**Dmel\CG4199 Uncharacterized protein, isoform A, Drosophila melanogaster**

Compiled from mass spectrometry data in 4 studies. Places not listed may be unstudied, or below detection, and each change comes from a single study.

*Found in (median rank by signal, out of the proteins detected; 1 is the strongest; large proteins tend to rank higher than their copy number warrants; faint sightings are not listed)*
- head; rank 610 of 3800 (1 study)
- S2 cells; rank 440 of 1400 (1 study)
- S2 cells (Drosophila melanogaster with Cricket paralysis virus); rank 450 of 1400 (1 study)
- embryo; rank 570 of 1600 (1 study)

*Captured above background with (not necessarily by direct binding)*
- active TurboID-Rab2 Q65L vs inactive TurboID-Rab2 S20N, in streptavidin pull-downs of biotinylated proteins from flies with pan-neuronal expression of TurboID-Rab2: 5.2x (n=4)